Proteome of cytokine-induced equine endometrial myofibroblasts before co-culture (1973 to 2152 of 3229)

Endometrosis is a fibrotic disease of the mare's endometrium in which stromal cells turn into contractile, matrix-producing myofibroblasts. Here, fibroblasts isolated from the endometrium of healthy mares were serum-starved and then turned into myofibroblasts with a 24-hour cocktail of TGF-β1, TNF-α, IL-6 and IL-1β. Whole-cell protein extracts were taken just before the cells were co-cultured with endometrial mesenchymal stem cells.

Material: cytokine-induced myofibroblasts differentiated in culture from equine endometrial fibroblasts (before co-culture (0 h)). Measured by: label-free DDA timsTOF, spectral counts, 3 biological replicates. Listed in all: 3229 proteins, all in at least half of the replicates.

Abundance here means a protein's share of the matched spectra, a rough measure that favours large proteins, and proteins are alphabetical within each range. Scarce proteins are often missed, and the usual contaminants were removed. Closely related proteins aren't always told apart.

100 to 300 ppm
gene	protein_name
BCLAF1	BCL2 associated transcription factor 1
CYB5B	Cytochrome b5 type B
FAM120A	Family with sequence similarity 120A
OSBPL9	Oxysterol-binding protein
PCNP	PEST proteolytic signal-containing nuclear protein
PEA15	Astrocytic phosphoprotein PEA-15
PHLDB1	Pleckstrin homology like domain family B member 1
PRPF6	Pre-mRNA-processing factor 6
RIGI	RNA helicase

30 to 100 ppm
gene	protein_name
A0A3Q2HKS9	Ig-like domain-containing protein
A0A3Q2HWL8	60S ribosomal protein L36a
A0A9L0R5S6	UBC core domain-containing protein
ABHD10	Palmitoyl-protein thioesterase ABHD10, mitochondrial
ADAM17	ADAM metallopeptidase domain 17
AIP	peptidylprolyl isomerase
AKAP8L	A-kinase anchoring protein 8 like
AKT1	non-specific serine/threonine protein kinase
ANKFY1	Ankyrin repeat and FYVE domain containing 1
ANTXR2	Anthrax toxin receptor
APOOL	MICOS complex subunit
APTX	Aprataxin
ARIH1	RBR-type E3 ubiquitin transferase
ASL	Argininosuccinate lyase
ATG4B	Cysteine protease
ATG5	Autophagy protein 5
ATXN2	Ataxin 2
B2M	Beta-2-microglobulin
BZW2	eIF5-mimic protein 1
CARM1	Histone-arginine methyltransferase CARM1
CCDC124	Coiled-coil domain containing 124
CD276	CD276 molecule
CD2AP	CD2 associated protein
CD2BP2	CD2 cytoplasmic tail binding protein 2
CDH13	Cadherin 13
CDKN2A	Cyclin dependent kinase inhibitor 2A
CDR2L	Cerebellar deration related protein 2 like
CEBPB	CCAAT/enhancer-binding protein
CERS2	Ceramide synthase 2
CHMP1A	Charged multivesicular body protein 1a
CHMP2B	Charged multivesicular body protein 2B
CHMP6	Charged multivesicular body protein 6
CLCC1	Chloride channel CLIC-like protein 1
CLMP	CXADR like membrane protein
COL15A1	Collagen type XV alpha 1 chain
COL8A1	Collagen type VIII alpha 1 chain
COX6A1	Cytochrome c oxidase subunit
CPSF6	Cleavage and polyadenylation specificity factor subunit 6
CRABP2	Cellular retinoic acid-binding protein 2
CSNK1A1	non-specific serine/threonine protein kinase
CTNNA2	Catenin alpha-2
CUL1	Cullin 1
CUL4A	Cullin 4A
CUX1	Homeobox protein cut-like
DIP2B	Disco interacting B
DNAJA3	DnaJ heat shock protein family (Hsp40) member A3
DR1	Protein Dr1
DRG2	Developmentally regulated GTP binding protein 2
DSG1	Desmoglein 1
EDC4	Enhancer of mRNA-decapping protein 4
EDF1	Endothelial differentiation related factor 1
EIF2B2	Translation initiation factor eIF2B subunit beta
EMC3	ER membrane protein complex subunit 3
ENPP5	Ectonucleotide pyrophosphatase/phosphodiesterase family member 5
EPS15	Epidermal growth factor receptor pathway substrate 15
ERAP2	Aminopeptidase
ERGIC3	Endoplasmic reticulum-Golgi intermediate compartment protein
EXOC6B	Exocyst complex component
F2R	Proteinase-activated receptor 1
FABP5	Fatty acid-binding protein 5
FGF2	Fibroblast growth factor
FNBP1L	Formin-binding protein 1-like
FOXO1	Forkhead box protein O1
FTO	Alpha-ketoglutarate-dependent dioxygenase FTO
FXR2	FMR1 autosomal homolog 2
GALK2	Galactokinase 2
GFUS	GDP-L-fucose synthase
GJA1	Gap junction protein
GLRX2	Glutaredoxin-2, mitochondrial
GNG2	Guanine nucleotide-binding protein subunit gamma
GOLGA7	Golgin subfamily A member 7
GOLPH3	Golgi phosphoprotein 3
HINT2	Histidine triad nucleotide binding protein 2
HNRNPLL	Heteroous nuclear ribonucleoprotein L like
HS1BP3	HCLS1 binding protein 3
IGF1R	Tyrosine-protein kinase receptor
IL20RB	Interleukin 20 receptor subunit beta
ISYNA1	Inositol-3-phosphate synthase 1
KPNA3	Importin subunit alpha
LEMD3	LEM domain containing 3
LIPG	Lipase G, endothelial type
LOC100053583	Prealbumin-like fold domain-containing protein
LOC111772123	NADH dehydrogenase [ubiquinone] 1 alpha subcomplex subunit 2
LOC111772880	Large ribosomal subunit protein uL1m
LYPLA1	Acyl-protein thioesterase 1
LZIC	Protein LZIC
MAGIX	Proteolipid protein 2
MRPS7	Mitochondrial ribosomal protein S7
MTHFD1L	formate--tetrahydrofolate ligase
MVK	Mevalonate kinase
MYEF2	Myelin expression factor 2
NCBP3	Nuclear cap-binding protein subunit 3
NDFIP1	Nedd4 family interacting protein 1
NENF	Neudesin neurotrophic factor
NEXN	Nexilin F-actin binding protein
NHP2	H/ACA ribonucleoprotein complex subunit 2
NIPSNAP3A	Nipsnap homolog 3A
NUP155	Nucleoporin 155
NUP205	Nucleoporin 205
NUP35	Nucleoporin NUP53
NUP54	Nucleoporin 54
NUP98	Nuclear pore complex protein Nup98-Nup96
NXN	Nucleoredoxin
OGDHL	oxoglutarate dehydrogenase (succinyl-transferring)
OPA1	Dynamin-like GTPase OPA1, mitochondrial
PFDN1	Prefoldin subunit 1
POLDIP2	DNA polymerase delta interacting protein 2
PPP1R11	E3 ubiquitin-protein ligase PPP1R11
PTGR3	Prostaglandin reductase 3
PTPN1	protein-tyrosine-phosphatase
PYM1	PYM homolog 1, exon junction complex associated factor
RAB11FIP5	RAB11 family interacting protein 5
RAB4B	Ras-related protein Rab-4
RAB5B	small monomeric GTPase
RABEP2	Rab GTPase-binding effector protein 2
RABGEF1	RAB guanine nucleotide exchange factor 1
RALA	RAS like proto-onco A
RBFOX2	RNA binding protein fox-1 homolog 2
RBM39	RNA binding motif protein 39
RCC1	Regulator of chromosome condensation
RELA	RELA proto-onco, NF-kB subunit
RWDD4	RWD domain containing 4
SAP30BP	SAP30 binding protein
SF3B6	Splicing factor 3b subunit 6
SHC1	SHC-transforming protein 1
SIGMAR1	Sigma non-opioid intracellular receptor 1
SKIC8	Superkiller complex protein 8
SLC29A1	Solute carrier family 29 member 1
SLIT2	Slit guidance ligand 2
SMARCE1	SWI/SNF related, matrix associated, actin dependent regulator of chromatin, subfamily e, member 1
SMPDL3A	Sphingomyelin phosphodiesterase acid like 3A
SMTN	Smoothelin
SNRPC	U1 small nuclear ribonucleoprotein C
SNX3	Sorting nexin-3
SRC	Tyrosine-protein kinase
SSRP1	FACT complex subunit SSRP1
STARD5	StAR related lipid transfer domain containing 5
STX8	Syntaxin 8
STXBP2	Syntaxin-binding protein 2
SUMF2	Sulfatase modifying factor 2
SUMO2	Rad60/SUMO-like domain-containing protein
SYAP1	Synapse associated protein 1
TAPBP	Tapasin
TBC1D5	TBC1 domain family member 5
TFCP2	Transcription factor CP2
TMEM106B	Transmembrane protein 106B
TMEM165	Transmembrane protein 165
TMEM33	Transmembrane protein 33
TMEM59	Transmembrane protein 59
TNFRSF12A	TNF receptor superfamily member 12A
TOMM22	Mitochondrial import receptor subunit TOM22 homolog
TWF2	Twinfilin actin binding protein 2
UBE2G1	E2 ubiquitin-conjugating enzyme
UBQLN2	Ubiquilin 2
UBTF	Upstream binding transcription factor
UQCRB	Cytochrome b-c1 complex subunit 7
UQCRFS1	Cytochrome b-c1 complex subunit Rieske, mitochondrial
VPS26C	VPS26 endosomal protein sorting factor C
VPS37C	VPS37C subunit of ESCRT-I
WARS2	tryptophan--tRNA ligase
WBP2	WW domain binding protein 2
WDR5	WD repeat domain 5
XRCC5	X-ray repair cross-complementing protein 5
XRN2	5'-3' exoribonuclease
YIF1B	Protein YIF1
YKT6	YKT6 v-SNARE homolog
YTHDF2	YTH domain-containing family protein
YTHDF3	YTH domain-containing family protein
ZMPSTE24	CAAX prenyl protease
ZRANB2	Zinc finger Ran-binding domain-containing protein 2
ZW10	Zw10 kinetochore protein